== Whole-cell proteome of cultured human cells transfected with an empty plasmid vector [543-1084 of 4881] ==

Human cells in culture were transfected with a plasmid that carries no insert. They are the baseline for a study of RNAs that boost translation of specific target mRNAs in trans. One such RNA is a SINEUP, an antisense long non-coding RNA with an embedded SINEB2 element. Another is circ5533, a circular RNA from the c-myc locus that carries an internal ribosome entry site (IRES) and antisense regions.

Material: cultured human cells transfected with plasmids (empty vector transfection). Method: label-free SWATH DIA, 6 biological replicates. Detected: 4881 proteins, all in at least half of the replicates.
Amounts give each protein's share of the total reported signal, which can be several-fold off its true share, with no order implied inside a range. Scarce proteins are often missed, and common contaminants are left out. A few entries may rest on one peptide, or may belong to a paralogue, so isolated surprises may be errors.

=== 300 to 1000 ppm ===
• ACTR2
• ACTR3
• ADSL
• ADSS2
• ALDH2
• ALDH7A1
• ANP32A
• ARHGDIA
• ARPC4
• BOP1
• BUB3
• CDC37
• CKAP5
• DDX27
• DDX47
• DLD
• DRG1
• DUT
• ELAC2
• ESYT1
• FAF2
• FUBP3
• GLOD4
• HDLBP
• HNRNPUL1
• HSD17B12
• IDH2
• IRS4
• KCTD12
• LSM3
• MTREX
• NSDHL
• NUMA1
• NUP205
• PSMA7
• PSMB3
• PSMB4
• PSMB5
• PSMD14
• PTBP3
• RANBP2
• RNPS1
• RPA3
• RPS21
• SAE1
• SF1
• SMC2
• SRM
• SRP68
• SSR4
• STRAP
• TCOF1
• TRIM4

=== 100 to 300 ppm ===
• AAAS
• AARS2
• ABCD3
• ABCF1
• ABCF2
• ACIN1
• ACOT7
• ACP1
• ACSL3
• ACTL6A
• ACTN1
• ACTR1A
• ADH5
• AGK
• AGL
• AGPS
• AIMP1
• AIMP2
• AIP
• AK4
• AKR1B1
• ANXA11
• ANXA2
• ANXA7
• AP2A1
• AP3D1
• APEH
• APMAP
• ARF4
• ARL6IP5
• ARPC2
• ARPC3
• ATP2A2
• ATP5ME
• ATP5MF
• ATP5PF
• ATXN10
• BAG6
• BAZ1B
• BCAP31
• BCAS2
• BCCIP
• BCLAF1
• BMS1
• BOLA2
• BPNT1
• BRIX1
• BYSL
• BZW1
• BZW2
• CALU
• CAPZB
• CBS
• CCAR1
• CCDC47
• CCT6B
• CD81
• CDK1
• CFTR
• CHD4
• CISD2
• CLUH
• CNN3
• CNPY2
• COLGALT1
• COMT
• COPG1
• COPG2
• COPS2
• COPS4
• COPS8
• COPZ1
• COQ6
• CORO1C
• COX5A
• COX5B
• COX6B1
• CPNE1
• CPSF1
• CPSF2
• CPSF6
• CPSF7
• CRKL
• CRYZ
• CSDE1
• CSK
• CSTF3
• CTNNA1
• CTNND1
• CTSD
• CTTN
• CYC1
• DAP3
• DAZAP1
• DBN1
• DCTN1
• DCTPP1
• DDX23
• DDX39A
• DDX42
• DDX50
• DDX54
• DDX56
• DIAPH1
• DIMT1
• DKC1
• DLST
• DNAAF5
• DNAJA1
• DNAJA3
• DNAJC7
• DNAJC8
• DNM1L
• DNMT1
• DNPH1
• DNTTIP2
• DSG2
• DSP
• DTYMK
• EBNA1BP2
• ECH1
• ECI1
• ECI2
• ECPAS
• EDC4
• EIF2A
• EIF2S2
• EIF3G
• EIF3I
• EIF3M
• EIF4E
• EIF4H
• EIF5B
• EIF6
• ELOC
• EMC1
• EMG1
• EPB41L2
• EPHX1
• EPS8L1
• ERLIN2
• ERO1A
• ERP44
• ESD
• EWSR1
• FANCI
• FAU
• FDPS
• FERMT2
• FH
• FKBP10
• FKBP1A
• FSCN1
• G6PD
• GABPA
• GALK1
• GDI1
• GEMIN5
• GFM1
• GLRX3
• GPS1
• GPX1
• GRHPR
• GRPEL1
• GSR
• GSS
• GSTK1
• GSTO1
• GTF3C1
• HARS1
• HAT1
• HDAC2
• HDHD5
• HINT1
• HLA-F
• HMGB2
• HMGB3
• HMGCS1
• HNRNPH2
• HNRNPUL2
• HSDL2
• HSPA1L
• HSPBP1
• IDE
• IDH1
• IDH3B
• IGF2BP3
• IMP3
• ISOC1
• JPT2
• KIF5B
• KTN1
• LAP3
• LARP1
• LAS1L
• LIG3
• LMAN1
• LMAN2
• LRRC47
• LUC7L2
• LUC7L3
• LYPLA1
• MAT2A
• MCCC2
• MCTS1
• MDC1
• MDN1
• ME2
• MKI67
• MOGS
• MOS
• MPI
• MPRIP
• MPST
• MRE11
• MRI1
• MRPL11
• MRPS22
• MRPS23
• MRPS34
• MSH2
• MSH6
• MSN
• MTA2
• MTAP
• MTCH2
• MTDH
• MTHFD2
• MTPN
• MYG1
• MYO9B
• NAA50
• NAE1
• NAMPT
• NANS
• NAP1L4
• NAXE
• NCAPD2
• NCAPG
• NCBP1
• NDUFA13
• NDUFA5
• NDUFA9
• NDUFS2
• NDUFS3
• NDUFS8
• NDUFV1
• NDUFV2
• NEDD8
• NIPSNAP1
• NME2
• NMT1
• NNT
• NOC2L
• NOC3L
• NOC4L
• NPM3
• NT5DC2
• NTPCR
• NUDC
• NUDT21
• NUDT5
• NUP107
• NUP133
• NUP160
• NUP210
• NUP50
• NUP54
• NUP98
• NXF1
• OSTC
• OTUB1
• PABPC1
• PABPN1
• PADI1
• PAFAH1B2
• PAFAH1B3
• PCK2
• PDAP1
• PDCD4
• PDCD6
• PDE12
• PDLIM1
• PDS5A
• PELP1
• PES1
• PFDN2
• PFDN6
• PFKL
• PFKM
• PGAM5
• PGLS
• PGRMC1
• PGRMC2
• PIN4
• PITRM1
• PLIN3
• PMPCA
• PMPCB
• PNN
• PNPT1
• POLD1
• POLDIP2
• POLDIP3
• POLR1C
• POLR2A
• POLR2B
• POR
• PPA2
• PPM1G
• PPP1R7
• PREP
• PRKAR2A
• PRPF31
• PRPF4
• PRPF40A
• PRPF6
• PRPSAP2
• PSMB2
• PSMB6
• PSMC1
• PSMD4
• PSMD7
• PSMD8
• PSPC1
• PSPH
• PTBP2
• PTCD3
• PWP2
• PYCR1
• PYCR2
• PYGB
• QKI
• RAB10
• RAB21
• RAB5C
• RAC1
• RAD21
• RAD50
• RAE1
• RALY
• RAVER1
• RBBP4
• RBBP7
• RBM12
• RBM25
• RBMX
• RCN1
• RCN2
• RDX
• RFC2
• RFC4
• RFC5
• RHOA
• RIF1
• RNPEP
• RO60
• RPL13A
• RPL19
• RPL29
• RPL39P5
• RPL7L1
• RPLP0
• RPRD1B
• RPS15
• RPS26
• RPS27A
• RPS29
• RRBP1
• RRM1
• RRP1
• RRP12
• RRP1B
• RRS1
• RTN4
• SART1
• SART3
• SCAMP3
• SCFD1
• SCP2
• SDHA
• SDHB
• SEC11A
• SEC22B
• SEC63
• SEPTIN7
• SF3B6
• SGTA
• SKP1
• SLC25A1
• SLC25A10
• SLC25A6
• SLIRP
• SMC4
• SMCHD1
• SMU1
• SNRNP40
• SNRPD1
• SNRPG
• SNX2
• SON
• SORD
• SRP54
• SRP72
• SRPRB
• SRRM1
• SSR1
• STT3A
• SUB1
• SUCLA2
• SUCLG1
• SUCLG2
• SUMO1
• SUPT6H
• SURF4
• SYMPK
• TARDBP
• TARS2
• TBC1D4
• TCEA1
• TCERG1
• TEX10
• TFAM
• THOC2
• TIMM13
• TIMM50
• TMED10
• TMED9
• TMEM33
• TMX1
• TOMM22
• TOMM34
• TOMM40
• TPD52L2
• TPM3
• TPT1
• TRA2A
• TRA2B
• TRIP13
• TRMT10C
• TSC2
• TSN
• TSR1
• TUBA1C
• TUBB3
• TUBB4A
• TUBB4B
• TXNDC12
• TXNDC17
• TXNRD1
• U2AF1
• U2SURP
• UBAP2L
• UBE2I
• UBE2L3
• UBE2N
• UBR5
• UBTF
• UCHL1
• UCHL5
• UFL1
• UGGT1
• UMPS
• UNC45A
• USO1
• USP10
• USP14
• USP39
• UTP18
• UTP4
• VAPA
• VAT1
• VBP1
• VPS35
• VRK1
• WBP11
• WDR1
• WDR12
• WDR18
• WDR3
• WDR75
• WDR77
• XPO5
• XPOT
• YBX1
• YWHAG
• YWHAH
• ZC3HAV1
• ZNF326